Title: Cell proteome of Paenarthrobacter ilicis strain 6C grown on glucose, early growth stage (1 to 383 of 1535)

Paenarthrobacter ilicis strain 6C is a soil actinobacterium that can use the polysaccharide xanthan gum as its only carbon source. The genes for this sit in a xanthan utilization region on its single plasmid. Here cells were grown in M9 minimal medium with glucose as the sole carbon source, and washed cell pellets were taken at the earliest of four sampling points, defined by optical density.

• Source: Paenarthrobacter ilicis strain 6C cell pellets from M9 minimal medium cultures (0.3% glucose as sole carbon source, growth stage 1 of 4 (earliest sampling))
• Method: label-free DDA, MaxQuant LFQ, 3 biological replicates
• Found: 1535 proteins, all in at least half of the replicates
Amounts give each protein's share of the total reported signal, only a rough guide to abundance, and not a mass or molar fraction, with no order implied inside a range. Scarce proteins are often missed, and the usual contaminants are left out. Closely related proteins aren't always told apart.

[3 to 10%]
• chromosome_prot_GMCHHGAN_002316_2259[loc – cold-shock protein
• tuf – elongation factor Tu

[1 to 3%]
• atpA – F0F1 ATP synthase subunit alpha
• atpD – F0F1 ATP synthase subunit beta
• chromosome_prot_GMCHHGAN_001001_976[locu – cold-shock protein
• dnaK – molecular chaperone DnaK
• eno – phosphopyruvate hydratase
• groES – co-chaperone GroES
• groL – chaperonin GroEL
• rplD – 50S ribosomal protein L4
• rplT – 50S ribosomal protein L20
• rpsA – 30S ribosomal protein S1

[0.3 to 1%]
• chromosome_prot_GMCHHGAN_000016_14[locus – peptidylprolyl isomerase
• chromosome_prot_GMCHHGAN_001031_1006[loc – substrate-binding domain-containing protein
• chromosome_prot_GMCHHGAN_001154_1127[loc – 50S ribosomal protein L25/general stress protein Ctc
• chromosome_prot_GMCHHGAN_001355_1325[loc – polyribonucleotide nucleotidyltransferase
• chromosome_prot_GMCHHGAN_001501_1467[loc – DivIVA domain-containing protein
• chromosome_prot_GMCHHGAN_001850_1807[loc – superoxide dismutase
• chromosome_prot_GMCHHGAN_001942_1898[loc – FKBP-type peptidyl-prolyl cis-trans isomerase
• chromosome_prot_GMCHHGAN_002172_2120[loc – acyl carrier protein
• chromosome_prot_GMCHHGAN_002324_2267[loc – F0F1 ATP synthase subunit delta
• chromosome_prot_GMCHHGAN_002456_2397[loc – PspA/IM30 family protein
• chromosome_prot_GMCHHGAN_002537_2476[loc – glutamate ABC transporter substrate-binding protein
• chromosome_prot_GMCHHGAN_002651_2589[loc – DNA-directed RNA polymerase subunit alpha
• chromosome_prot_GMCHHGAN_002787_2721[loc – antibiotic biosynthesis monooxygenase
• chromosome_prot_GMCHHGAN_003362_3293[loc – HU family DNA-binding protein
• chromosome_prot_GMCHHGAN_003635_3560[loc – WXG100 family type VII secretion target
• cysK – cysteine synthase A
• gap – type I glyceraldehyde-3-phosphate dehydrogenase
• glnA – type I glutamate--ammonia ligase
• glyA – serine hydroxymethyltransferase
• gndA – NADP-dependent phosphogluconate dehydrogenase
• ilvC – ketol-acid reductoisomerase
• pdxS – pyridoxal 5-phosphate synthase lyase subunit PdxS
• pyk – pyruvate kinase
• rplA – 50S ribosomal protein L1
• rplB – 50S ribosomal protein L2
• rplC – 50S ribosomal protein L3
• rplE – 50S ribosomal protein L5
• rplF – 50S ribosomal protein L6
• rplI – 50S ribosomal protein L9
• rplJ – 50S ribosomal protein L10
• rplK – 50S ribosomal protein L11
• rplM – 50S ribosomal protein L13
• rplN – 50S ribosomal protein L14
• rplO – 50S ribosomal protein L15
• rplQ – 50S ribosomal protein L17
• rplR – 50S ribosomal protein L18
• rplU – 50S ribosomal protein L21
• rplW – 50S ribosomal protein L23
• rplX – 50S ribosomal protein L24
• rpmC – 50S ribosomal protein L29
• rpmD – 50S ribosomal protein L30
• rpmF – 50S ribosomal protein L32
• rpoB – DNA-directed RNA polymerase subunit beta
• rpsF – 30S ribosomal protein S6
• rpsG – 30S ribosomal protein S7
• rpsH – 30S ribosomal protein S8
• rpsI – 30S ribosomal protein S9
• rpsJ – 30S ribosomal protein S10
• rpsK – 30S ribosomal protein S11
• rpsM – 30S ribosomal protein S13
• rpsO – 30S ribosomal protein S15
• rpsP – 30S ribosomal protein S16
• rpsQ – 30S ribosomal protein S17
• rpsS – 30S ribosomal protein S19
• rpsT – 30S ribosomal protein S20
• tal – transaldolase
• thrC – threonine synthase
• tig – trigger factor
• tsf – translation elongation factor Ts

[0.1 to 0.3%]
• ahcY – adenosylhomocysteinase
• asd – aspartate-semialdehyde dehydrogenase
• chromosome_prot_GMCHHGAN_000015_13[locus – hypothetical protein
• chromosome_prot_GMCHHGAN_000088_85[locus – hypothetical protein
• chromosome_prot_GMCHHGAN_000105_102[locu – inorganic diphosphatase
• chromosome_prot_GMCHHGAN_000193_183[locu – universal stress protein
• chromosome_prot_GMCHHGAN_000277_267[locu – HPr family phosphocarrier protein
• chromosome_prot_GMCHHGAN_000405_392[locu – ABC transporter substrate-binding protein
• chromosome_prot_GMCHHGAN_000517_504[locu – alpha/beta fold hydrolase
• chromosome_prot_GMCHHGAN_000548_535[locu – S8 family serine peptidase
• chromosome_prot_GMCHHGAN_000556_543[locu – DUF4193 domain-containing protein
• chromosome_prot_GMCHHGAN_000559_546[locu – aspartate kinase
• chromosome_prot_GMCHHGAN_000729_709[locu – phosphoglyceromutase
• chromosome_prot_GMCHHGAN_000733_713[locu – hypothetical protein
• chromosome_prot_GMCHHGAN_000768_745[locu – ABC transporter ATP-binding protein
• chromosome_prot_GMCHHGAN_000809_785[locu – flagellin
• chromosome_prot_GMCHHGAN_001025_1000[loc – NADP-dependent isocitrate dehydrogenase
• chromosome_prot_GMCHHGAN_001061_1036[loc – succinate dehydrogenase iron-sulfur subunit
• chromosome_prot_GMCHHGAN_001113_1087[loc – class II fumarate hydratase
• chromosome_prot_GMCHHGAN_001114_1088[loc – carbonic anhydrase
• chromosome_prot_GMCHHGAN_001163_1136[loc – DUF2505 domain-containing protein
• chromosome_prot_GMCHHGAN_001213_1186[loc – Ig-like domain-containing protein
• chromosome_prot_GMCHHGAN_001258_1231[loc – VOC family protein
• chromosome_prot_GMCHHGAN_001259_1232[loc – bifunctional o-acetylhomoserine/o-acetylserine sulfhydrylase
• chromosome_prot_GMCHHGAN_001372_1342[loc – ribonuclease J
• chromosome_prot_GMCHHGAN_001464_1430[loc – MerR family transcriptional regulator
• chromosome_prot_GMCHHGAN_001573_1538[loc – OsmC family protein
• chromosome_prot_GMCHHGAN_001582_1547[loc – hypothetical protein
• chromosome_prot_GMCHHGAN_001608_1573[loc – aconitate hydratase
• chromosome_prot_GMCHHGAN_001626_1591[loc – sulfurtransferase
• chromosome_prot_GMCHHGAN_001629_1594[loc – antitoxin
• chromosome_prot_GMCHHGAN_001664_1622[loc – response regulator
• chromosome_prot_GMCHHGAN_001718_1675[loc – methionine synthase
• chromosome_prot_GMCHHGAN_001859_1816[loc – glucose-6-phosphate isomerase
• chromosome_prot_GMCHHGAN_001886_1843[loc – SDR family oxidoreductase
• chromosome_prot_GMCHHGAN_001893_1850[loc – type B 50S ribosomal protein L31
• chromosome_prot_GMCHHGAN_001948_1904[loc – amidohydrolase
• chromosome_prot_GMCHHGAN_001976_1932[loc – HesB/IscA family protein
• chromosome_prot_GMCHHGAN_002024_1980[loc – dihydroorotase
• chromosome_prot_GMCHHGAN_002047_2003[loc – DUF349 domain-containing protein
• chromosome_prot_GMCHHGAN_002119_2073[loc – ATP-dependent Clp protease proteolytic subunit
• chromosome_prot_GMCHHGAN_002173_2121[loc – beta-ketoacyl synthase
• chromosome_prot_GMCHHGAN_002188_2136[loc – hypothetical protein
• chromosome_prot_GMCHHGAN_002232_2178[loc – branched-chain amino acid aminotransferase
• chromosome_prot_GMCHHGAN_002233_2179[loc – 3-isopropylmalate dehydrogenase
• chromosome_prot_GMCHHGAN_002312_2255[loc – alpha/beta hydrolase
• chromosome_prot_GMCHHGAN_002322_2265[loc – F0F1 ATP synthase subunit gamma
• chromosome_prot_GMCHHGAN_002325_2268[loc – F0F1 ATP synthase subunit B
• chromosome_prot_GMCHHGAN_002394_2335[loc – GH25 family lysozyme
• chromosome_prot_GMCHHGAN_002406_2347[loc – Gfo/Idh/MocA family oxidoreductase
• chromosome_prot_GMCHHGAN_002407_2348[loc – DegT/DnrJ/EryC1/StrS family aminotransferase
• chromosome_prot_GMCHHGAN_002452_2393[loc – electron transfer flavoprotein subunit alpha/FixB family protein
• chromosome_prot_GMCHHGAN_002453_2394[loc – electron transfer flavoprotein subunit beta/FixA family protein
• chromosome_prot_GMCHHGAN_002455_2396[loc – TPM domain-containing protein
• chromosome_prot_GMCHHGAN_002471_2410[loc – substrate-binding periplasmic protein
• chromosome_prot_GMCHHGAN_002480_2419[loc – ferrochelatase
• chromosome_prot_GMCHHGAN_002532_2471[loc – DUF3117 domain-containing protein
• chromosome_prot_GMCHHGAN_002546_2485[loc – citrate synthase
• chromosome_prot_GMCHHGAN_002555_2494[loc – ABC transporter substrate-binding protein
• chromosome_prot_GMCHHGAN_002571_2510[loc – ABC transporter substrate-binding protein
• chromosome_prot_GMCHHGAN_002636_2574[loc – inositol-3-phosphate synthase
• chromosome_prot_GMCHHGAN_002661_2599[loc – adenylate kinase
• chromosome_prot_GMCHHGAN_002690_2628[loc – DNA-directed RNA polymerase subunit beta
• chromosome_prot_GMCHHGAN_002743_2680[loc – glycoside hydrolase family 13 protein
• chromosome_prot_GMCHHGAN_002798_2731[loc – YajQ family cyclic di-GMP-binding protein
• chromosome_prot_GMCHHGAN_002806_2739[loc – catalase
• chromosome_prot_GMCHHGAN_002811_2744[loc – aldehyde dehydrogenase family protein
• chromosome_prot_GMCHHGAN_002892_2825[loc – hypothetical protein
• chromosome_prot_GMCHHGAN_002893_2826[loc – hypothetical protein
• chromosome_prot_GMCHHGAN_003017_2950[loc – Crp/Fnr family transcriptional regulator
• chromosome_prot_GMCHHGAN_003020_2953[loc – DUF4177 domain-containing protein
• chromosome_prot_GMCHHGAN_003162_3094[loc – DUF3073 domain-containing protein
• chromosome_prot_GMCHHGAN_003218_3150[loc – hypothetical protein
• chromosome_prot_GMCHHGAN_003224_3156[loc – nucleotide exchange factor GrpE
• chromosome_prot_GMCHHGAN_003281_3213[loc – rhodanese-like domain-containing protein
• chromosome_prot_GMCHHGAN_003282_3214[loc – O-succinylhomoserine sulfhydrylase
• chromosome_prot_GMCHHGAN_003533_3458[loc – CsbD family protein
• chromosome_prot_GMCHHGAN_003614_3539[loc – isocitrate lyase/phosphoenolpyruvate mutase family protein
• chromosome_prot_GMCHHGAN_003713_3637[loc – M18 family aminopeptidase
• chromosome_prot_GMCHHGAN_003753_3677[loc – protein jag
• dapA – 4-hydroxy-tetrahydrodipicolinate synthase
• efp – elongation factor P
• fbaA – class II fructose-bisphosphate aldolase
• fdxA – ferredoxin
• frr – ribosome recycling factor
• ftsY – signal recognition particle-docking protein FtsY
• ftsZ – cell division protein FtsZ
• fusA – elongation factor G
• galU – UTP--glucose-1-phosphate uridylyltransferase GalU
• gatB – Asp-tRNA(Asn)/Glu-tRNA(Gln) amidotransferase subunit GatB
• gatC – Asp-tRNA(Asn)/Glu-tRNA(Gln) amidotransferase subunit GatC
• gcvH – glycine cleavage system protein GcvH
• glpX – class II fructose-bisphosphatase
• greA – transcription elongation factor GreA
• infA – translation initiation factor IF-1
• infB – translation initiation factor IF-2
• infC – translation initiation factor IF-3
• lpdA – dihydrolipoyl dehydrogenase
• metK – methionine adenosyltransferase
• ndk – nucleoside-diphosphate kinase
• nrdH – glutaredoxin-like protein NrdH
• nusG – transcription termination/antitermination protein NusG
• pgk – phosphoglycerate kinase
• pgm – phosphoglucomutase (alpha-D-glucose-1,6-bisphosphate-dependent)
• purQ – phosphoribosylformylglycinamidine synthase subunit PurQ
• purS – phosphoribosylformylglycinamidine synthase subunit PurS
• rbfA – 30S ribosome-binding factor RbfA
• rplL – 50S ribosomal protein L7/L12
• rplP – 50S ribosomal protein L16
• rplS – 50S ribosomal protein L19
• rplV – 50S ribosomal protein L22
• rpmA – 50S ribosomal protein L27
• rpmB – 50S ribosomal protein L28
• rpmG – 50S ribosomal protein L33
• rpmH – 50S ribosomal protein L34
• rpmJ – 50S ribosomal protein L36
• rpoZ – DNA-directed RNA polymerase subunit omega
• rpsB – 30S ribosomal protein S2
• rpsC – 30S ribosomal protein S3
• rpsD – 30S ribosomal protein S4
• rpsE – 30S ribosomal protein S5
• rpsL – 30S ribosomal protein S12
• rpsN – 30S ribosomal protein S14
• rpsR – 30S ribosomal protein S18
• sdhA – succinate dehydrogenase flavoprotein subunit
• serC – phosphoserine transaminase
• sucB – 2-oxoglutarate dehydrogenase, E2 component, dihydrolipoamide succinyltransferase
• sucC – ADP-forming succinate--CoA ligase subunit beta
• sucD – succinate--CoA ligase subunit alpha
• sufB – Fe-S cluster assembly protein SufB
• sufC – Fe-S cluster assembly ATPase SufC
• tkt – transketolase
• tpiA – triose-phosphate isomerase
• trxA – thioredoxin

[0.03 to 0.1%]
• aceE – pyruvate dehydrogenase (acetyl-transferring), homodimeric type
• acs – acetate--CoA ligase
• allB – allantoinase AllB
• argC – N-acetyl-gamma-glutamyl-phosphate reductase
• argH – argininosuccinate lyase
• argJ – bifunctional glutamate N-acetyltransferase/amino-acid acetyltransferase ArgJ
• bcp – thioredoxin-dependent thiol peroxidase
• carA – glutamine-hydrolyzing carbamoyl-phosphate synthase small subunit
• carB – carbamoyl-phosphate synthase large subunit
• chromosome_prot_GMCHHGAN_000061_58[locus – carbohydrate kinase
• chromosome_prot_GMCHHGAN_000070_67[locus – DUF2630 family protein
• chromosome_prot_GMCHHGAN_000077_74[locus – malonic semialdehyde reductase
• chromosome_prot_GMCHHGAN_000136_127[locu – Lsr2 family protein
• chromosome_prot_GMCHHGAN_000137_128[locu – ATP-dependent Clp protease ATP-binding subunit
• chromosome_prot_GMCHHGAN_000191_181[locu – dodecin
• chromosome_prot_GMCHHGAN_000213_203[locu – VOC family protein
• chromosome_prot_GMCHHGAN_000275_265[locu – DNA starvation/stationary phase protection protein
• chromosome_prot_GMCHHGAN_000318_308[locu – hypothetical protein
• chromosome_prot_GMCHHGAN_000373_363[locu – type 1 glutamine amidotransferase domain-containing protein
• chromosome_prot_GMCHHGAN_000457_444[locu – sugar phosphate isomerase/epimerase family protein
• chromosome_prot_GMCHHGAN_000479_466[locu – HAD-IIA family hydrolase
• chromosome_prot_GMCHHGAN_000483_470[locu – DUF3151 domain-containing protein
• chromosome_prot_GMCHHGAN_000599_584[locu – sugar phosphate isomerase/epimerase family protein
• chromosome_prot_GMCHHGAN_000602_587[locu – sugar phosphate isomerase/epimerase family protein
• chromosome_prot_GMCHHGAN_000651_636[locu – SRPBCC domain-containing protein
• chromosome_prot_GMCHHGAN_000708_690[locu – VOC family protein
• chromosome_prot_GMCHHGAN_000734_714[locu – CarD family transcriptional regulator
• chromosome_prot_GMCHHGAN_000862_838[locu – DUF3263 domain-containing protein
• chromosome_prot_GMCHHGAN_000876_852[locu – cold-shock protein
• chromosome_prot_GMCHHGAN_000880_856[locu – metal-dependent transcriptional regulator
• chromosome_prot_GMCHHGAN_000894_870[locu – amino acid ABC transporter substrate-binding protein
• chromosome_prot_GMCHHGAN_000910_885[locu – SpaH/EbpB family LPXTG-anchored major pilin
• chromosome_prot_GMCHHGAN_000953_928[locu – CsbD family protein
• chromosome_prot_GMCHHGAN_001012_987[locu – Hsp20/alpha crystallin family protein
• chromosome_prot_GMCHHGAN_001047_1022[loc – bifunctional methylenetetrahydrofolate dehydrogenase/methenyltetrahydrofolate cyclohydrolase
• chromosome_prot_GMCHHGAN_001070_1045[loc – BMP family protein
• chromosome_prot_GMCHHGAN_001078_1053[loc – adenosine deaminase
• chromosome_prot_GMCHHGAN_001085_1060[loc – FAD-dependent oxidoreductase
• chromosome_prot_GMCHHGAN_001088_1062[loc – ABC transporter substrate-binding protein
• chromosome_prot_GMCHHGAN_001121_1095[loc – 5-(carboxyamino)imidazole ribonucleotide synthase
• chromosome_prot_GMCHHGAN_001129_1103[loc – Trm112 family protein
• chromosome_prot_GMCHHGAN_001153_1126[loc – ribose-phosphate diphosphokinase
• chromosome_prot_GMCHHGAN_001194_1167[loc – NAD(P)H-quinone dehydrogenase
• chromosome_prot_GMCHHGAN_001203_1176[loc – YbjQ family protein
• chromosome_prot_GMCHHGAN_001229_1202[loc – RidA family protein
• chromosome_prot_GMCHHGAN_001331_1301[loc – YciI family protein
• chromosome_prot_GMCHHGAN_001356_1326[loc – M16 family metallopeptidase
• chromosome_prot_GMCHHGAN_001396_1366[loc – DUF1844 domain-containing protein
• chromosome_prot_GMCHHGAN_001422_1392[loc – argininosuccinate synthase
• chromosome_prot_GMCHHGAN_001439_1406[loc – CTP synthase
• chromosome_prot_GMCHHGAN_001444_1411[loc – bifunctional 2-methylcitrate synthase/citrate synthase
• chromosome_prot_GMCHHGAN_001446_1413[loc – MmgE/PrpD family protein
• chromosome_prot_GMCHHGAN_001463_1429[loc – FHA domain-containing protein
• chromosome_prot_GMCHHGAN_001468_1434[loc – pyruvate carboxylase
• chromosome_prot_GMCHHGAN_001477_1443[loc – LysM peptidoglycan-binding domain-containing protein
• chromosome_prot_GMCHHGAN_001499_1465[loc – cell division protein SepF
• chromosome_prot_GMCHHGAN_001512_1478[loc – SPOR domain-containing protein
• chromosome_prot_GMCHHGAN_001577_1542[loc – leucyl aminopeptidase
• chromosome_prot_GMCHHGAN_001581_1546[loc – RNA polymerase sigma factor
• chromosome_prot_GMCHHGAN_001601_1566[loc – DUF3710 domain-containing protein
• chromosome_prot_GMCHHGAN_001909_1865[loc – M20/M25/M40 family metallo-hydrolase
• chromosome_prot_GMCHHGAN_001943_1899[loc – helix-turn-helix transcriptional regulator
• chromosome_prot_GMCHHGAN_001950_1906[loc – RNA polymerase-binding protein RbpA
• chromosome_prot_GMCHHGAN_001970_1926[loc – Rieske 2Fe-2S domain-containing protein
• chromosome_prot_GMCHHGAN_001986_1942[loc – M13 family metallopeptidase
• chromosome_prot_GMCHHGAN_002056_2012[loc – YebC/PmpR family DNA-binding transcriptional regulator
• chromosome_prot_GMCHHGAN_002070_2026[loc – mycoredoxin
• chromosome_prot_GMCHHGAN_002071_2027[loc – S-(hydroxymethyl)mycothiol dehydrogenase
• chromosome_prot_GMCHHGAN_002072_2028[loc – MBL fold metallo-hydrolase
• chromosome_prot_GMCHHGAN_002117_2071[loc – DsbA family protein
• chromosome_prot_GMCHHGAN_002120_2074[loc – ATP-dependent Clp protease proteolytic subunit
• chromosome_prot_GMCHHGAN_002125_2077[loc – ribose-5-phosphate isomerase
• chromosome_prot_GMCHHGAN_002145_2095[loc – hypothetical protein
• chromosome_prot_GMCHHGAN_002167_2115[loc – DUF3052 domain-containing protein
• chromosome_prot_GMCHHGAN_002170_2118[loc – ACP S-malonyltransferase
• chromosome_prot_GMCHHGAN_002171_2119[loc – beta-ketoacyl-ACP synthase III
• chromosome_prot_GMCHHGAN_002230_2176[loc – fumarylacetoacetate hydrolase family protein
• chromosome_prot_GMCHHGAN_002244_2190[loc – acetolactate synthase large subunit
• chromosome_prot_GMCHHGAN_002251_2195[loc – MarR family winged helix-turn-helix transcriptional regulator
• chromosome_prot_GMCHHGAN_002304_2247[loc – DUF3039 domain-containing protein
• chromosome_prot_GMCHHGAN_002315_2258[loc – N-acetylglucosamine-6-phosphate deacetylase
• chromosome_prot_GMCHHGAN_002320_2263[loc – F0F1 ATP synthase subunit epsilon
• chromosome_prot_GMCHHGAN_002339_2282[loc – homoserine dehydrogenase
• chromosome_prot_GMCHHGAN_002365_2307[loc – zinc ABC transporter substrate-binding protein
• chromosome_prot_GMCHHGAN_002376_2318[loc – aminotransferase class V-fold PLP-dependent enzyme
• chromosome_prot_GMCHHGAN_002408_2349[loc – acyltransferase
• chromosome_prot_GMCHHGAN_002411_2352[loc – WhiB family transcriptional regulator
• chromosome_prot_GMCHHGAN_002434_2375[loc – chorismate mutase
• chromosome_prot_GMCHHGAN_002512_2451[loc – DUF3107 domain-containing protein
• chromosome_prot_GMCHHGAN_002523_2462[loc – aminopeptidase P family protein
• chromosome_prot_GMCHHGAN_002602_2540[loc – FmdB family zinc ribbon protein
• chromosome_prot_GMCHHGAN_002604_2542[loc – AAA family ATPase
• chromosome_prot_GMCHHGAN_002610_2548[loc – GuaB3 family IMP dehydrogenase-related protein
• chromosome_prot_GMCHHGAN_002703_2640[loc – pyridoxal phosphate-dependent aminotransferase
• chromosome_prot_GMCHHGAN_002709_2646[loc – 6-phosphofructokinase
• chromosome_prot_GMCHHGAN_002734_2671[loc – MaoC family dehydratase N-terminal domain-containing protein
• chromosome_prot_GMCHHGAN_002737_2674[loc – CoA ester lyase
• chromosome_prot_GMCHHGAN_002749_2686[loc – SDR family oxidoreductase
• chromosome_prot_GMCHHGAN_002767_2701[loc – DEAD/DEAH box helicase
• chromosome_prot_GMCHHGAN_002782_2716[loc – cystathionine gamma-synthase
• chromosome_prot_GMCHHGAN_002820_2753[loc – FAD-dependent oxidoreductase
• chromosome_prot_GMCHHGAN_002827_2760[loc – ABC transporter substrate-binding protein
• chromosome_prot_GMCHHGAN_002829_2762[loc – GTP-binding protein
• chromosome_prot_GMCHHGAN_002832_2765[loc – nitrite/sulfite reductase
• chromosome_prot_GMCHHGAN_002841_2774[loc – ABC transporter substrate-binding protein
• chromosome_prot_GMCHHGAN_002863_2796[loc – MBL fold metallo-hydrolase
• chromosome_prot_GMCHHGAN_002943_2876[loc – YceI family protein
• chromosome_prot_GMCHHGAN_003019_2952[loc – RidA family protein
• chromosome_prot_GMCHHGAN_003138_3070[loc – hydroxypyruvate isomerase family protein
• chromosome_prot_GMCHHGAN_003139_3071[loc – 2-hydroxy-3-oxopropionate reductase
• chromosome_prot_GMCHHGAN_003180_3112[loc – MBL fold metallo-hydrolase
• chromosome_prot_GMCHHGAN_003219_3151[loc – hypothetical protein
• chromosome_prot_GMCHHGAN_003322_3253[loc – ROK family protein
• chromosome_prot_GMCHHGAN_003428_3353[loc – aminopeptidase P family protein
• chromosome_prot_GMCHHGAN_003458_3383[loc – DUF1048 domain-containing protein
• chromosome_prot_GMCHHGAN_003463_3388[loc – mannitol-1-phosphate 5-dehydrogenase
• chromosome_prot_GMCHHGAN_003477_3402[loc – ABC transporter substrate-binding protein
• chromosome_prot_GMCHHGAN_003528_3453[loc – Asp23/Gls24 family envelope stress response protein
• chromosome_prot_GMCHHGAN_003608_3533[loc – FG-GAP-like repeat-containing protein
• chromosome_prot_GMCHHGAN_003706_3631[loc – single-stranded DNA-binding protein
• ctaD – cytochrome c oxidase subunit I
• cysD – sulfate adenylyltransferase subunit CysD
• dapD – 2,3,4,5-tetrahydropyridine-2,6-dicarboxylate N-succinyltransferase
• deoC – deoxyribose-phosphate aldolase
• dnaN – DNA polymerase III subunit beta
• efeO – iron uptake system protein EfeO
• galE – UDP-glucose 4-epimerase GalE
• gatA – Asp-tRNA(Asn)/Glu-tRNA(Gln) amidotransferase subunit GatA
• glf – UDP-galactopyranose mutase
• glgA – glycogen synthase
• glmM – phosphoglucosamine mutase
• glmS – glutamine--fructose-6-phosphate transaminase (isomerizing)
• glmU – bifunctional UDP-N-acetylglucosamine diphosphorylase/glucosamine-1-phosphate N-acetyltransferase GlmU
• gltB – glutamate synthase large subunit
• guaA – glutamine-hydrolyzing GMP synthase
• guaB – IMP dehydrogenase
• gyrA – DNA gyrase subunit A
• hemQ – hydrogen peroxide-dependent heme synthase
• hisB – imidazoleglycerol-phosphate dehydratase HisB
• hpt – hypoxanthine phosphoribosyltransferase
• leuD – 3-isopropylmalate dehydratase small subunit
• mmsA – multiple monosaccharide ABC transporter ATP-binding protein
• nadC – carboxylating nicotinate-nucleotide diphosphorylase
• nadE – ammonia-dependent NAD(+) synthetase
• ngcE – N-acetylglucosamine/diacetylchitobiose ABC transporter substrate-binding protein
• nrdF – class 1b ribonucleoside-diphosphate reductase subunit beta
• pgl – 6-phosphogluconolactonase
• pPANIL_6C_prot_GMCHHGAN_003781_3705[locu – ATP-binding protein
• pPANIL_6C_prot_GMCHHGAN_003842_3766[locu – extracellular solute-binding protein
• ppgK – polyphosphate--glucose phosphotransferase
• priA – bifunctional 1-(5-phosphoribosyl)-5-((5-phosphoribosylamino)methylideneamino)imidazole-4-carboxamide isomerase/phosphoribosylanthranilate isomerase PriA
• proC – pyrroline-5-carboxylate reductase
• purD – phosphoribosylamine--glycine ligase
• purE – 5-(carboxyamino)imidazole ribonucleotide mutase
• purH – bifunctional phosphoribosylaminoimidazolecarboxamide formyltransferase/IMP cyclohydrolase
• purL – phosphoribosylformylglycinamidine synthase subunit PurL
• purM – phosphoribosylformylglycinamidine cyclo-ligase
• pyrE – orotate phosphoribosyltransferase
• pyrF – orotidine-5-phosphate decarboxylase
• rho – transcription termination factor Rho
• rimM – ribosome maturation factor RimM
• rsfS – ribosome silencing factor
• rsmH – 16S rRNA (cytosine(1402)-N(4))-methyltransferase RsmH
• serA – phosphoglycerate dehydrogenase
• serS – serine--tRNA ligase
• sufD – Fe-S cluster assembly protein SufD
• thiE – thiamine phosphate synthase
• thrS – threonine--tRNA ligase
• topA – type I DNA topoisomerase
• trpC – indole-3-glycerol phosphate synthase TrpC
• trxB – thioredoxin-disulfide reductase
• typA – translational GTPase TypA
• upp – uracil phosphoribosyltransferase
• wecB – non-hydrolyzing UDP-N-acetylglucosamine 2-epimerase
• wecC – UDP-N-acetyl-D-mannosamine dehydrogenase
• xylA – xylose isomerase
• yajC – preprotein translocase subunit YajC
• ychF – redox-regulated ATPase YchF

The most abundant proteins are the core machinery of a growing bacterium: elongation factors Tu and Ts, many ribosomal proteins, the chaperones GroEL, GroES and DnaK, ATP synthase subunits, and the glycolytic enzymes enolase and glyceraldehyde-3-phosphate dehydrogenase. Two cold-shock proteins rank unusually high.